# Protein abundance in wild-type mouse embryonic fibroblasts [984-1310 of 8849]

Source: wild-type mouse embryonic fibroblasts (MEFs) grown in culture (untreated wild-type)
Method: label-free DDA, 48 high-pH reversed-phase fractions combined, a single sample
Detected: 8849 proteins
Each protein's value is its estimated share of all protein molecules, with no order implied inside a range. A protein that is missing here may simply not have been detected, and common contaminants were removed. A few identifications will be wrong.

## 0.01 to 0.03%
Abcf2
Acad9
Acbd3
Acp2
Adcy7
Adsl
Aga
Agk
Ahsa1
Aifm1
Aimp2
Akr7a2
Aldh3a2
Anp32e
Api5
Arhgap12
Arl3
Arl6ip1
Arl8a
Arpc5l
Atp5f1e
Atp5mj
Atp5pf
Atp6v0a1
Atxn10
Bag2
Bag3
Bax
Bri3bp
Brix1
Bzw1
C1qtnf3
Ca2
Cad
Cavin2
Cdc37
Cdk2
Cdk4
Cfl2
Chordc1
Chp1
Cisd2
Ckm
Cndp2
Col3a1
Col5a2
Col6a2
Cops2
Cops5
Cpt2
Creld2
Crkl
Csde1
Cspg4
Ctnna1
Ctnnb1
Ctsl
Cybc1
Cyp20a1
Dbn1
Dcakd
Ddr2
Ddx6
Degs1
Dek
Dhrs1
Dhrs4
Dnaja2
Dpm1
Dpysl3
Drg1
Drg2
Dtymk
Dusp3
Dync1li1
Dynlrb1
Eci1
Edf1
Eif2s2
Eif5
Emc1
Emc2
Emc3
Emc7
Emc8
Esyt2
Exosc4
Ezr
Farsb
Fasn
Fermt2
Fhl2
Fis1
Fkbp2
Flot2
Fmod
Fstl1
Fubp1
Fxr1
G3bp2
Galnt2
Gar1
Gart
Get3
Gfpt1
Glod4
Glrx3
Gls
Gm2a
Gmfb
Gmps
Gnas
Gnpnat1
Got1
Gps1
Gpx8
Grb2
Grn
Gsta4
Gstm5
H2-D1
H2ac21
Hars1
Hibadh
Hk1
Hk2
Hm13
Hmox2
Hnrnpul2
Hp1bp3
Hsd17b11
Hspb6
Hsph1
Idi1
Igf2bp3
Igfbp2
Ipo7
Kars1
Kctd12
Kpna3
Lars1
Lin7c
Lonp1
Loxl3
Lrp1
Lrpprc
Lsm2
Lsm3
Lsm6
Lta4h
Luc7l2
M6pr
Map2k1
Map2k2
Mapk1
Mapk3
Mars1
Mbnl1
Mcfd2
Mcm4
Mcm5
Mcm6
Mcm7
Mcu
Mest
Micos10
Mmgt1
Mmp14
Mpc2
Mrps17
Mrps34
Mrto4
Msrb3
Mvp
Mybbp1a
Myo1d
Naa15
Naxe
Ncln
Ndufa10
Ndufa13
Ndufa9
Ndufs3
Ndufs6
Ndufs7
Ndufv2
Nip7
Nop10
Npepps
Nptn
Nrp1
Nsdhl
Nsf
Nsfl1c
Nt5c
Nudt21
Nup155
Nup54
Nup62
Ociad1
Ostf1
Pak2
Parp1
Parva
Pdcd6
Pdlim1
Pdlim7
Pfdn2
Pfdn6
Pfkl
Pgls
Pigb
Pitpna
Pitrm1
Plgrkt
Plp2
Plpp1
Pofut2
Pon2
Ppid
Ppih
Ppp2r2a
Prep
Prkacb
Prkar1a
Prkar2a
Prpf8
Psmd9
Ptgr3
Ptgs2
Ptrh2
Pttg1ip
Pycr2
Qki
Rab1b
Rab9a
Rae1
Raly
Rangap1
Rbbp9
Rcc1
Rdh11
Rhoc
Rhog
Rps6ka4
Rragc
Rras2
Rrbp1
S100a13
Sar1a
Sbds
Scarb2
Sec23a
Septin8
Septin9
Serpine2
Serpinf1
Sf1
Sf3a1
Sf3a3
Sf3b1
Sf3b3
Sf3b6
Sfxn1
Sgta
Sh3glb1
Slc25a24
Slc2a1
Slc31a1
Snap23
Snrnp200
Snrnp40
Snrpb2
Snrpc
Snx4
Snx6
Sqor
Srsf6
Srsf9
Ssrp1
Stk24
Stoml2
Stub1
Sun2
Tax1bp3
Tgfb1i1
Thbs4
Tm9sf2
Tm9sf4
Tmed4
Tmem109
Tmem11
Tmem14c
Tmod3
Tmx1
Tnpo1
Tomm20
Tomm70
Tor1aip1
Tpd52l2
Tpp2
Tsn
Tubb1
Twf1
Txnrd1
Ubap2l
Ube2k
Ubl4a
Ubqln2
Uchl5
Ufm1
Ugp2
Umps
Uso1
Usp14
Usp5
Vapb
Vars1
Vasp
Vkorc1l1
Vta1
Vwa5a
Wls
Xpo1
Ybx3
Ykt6
Zmpste24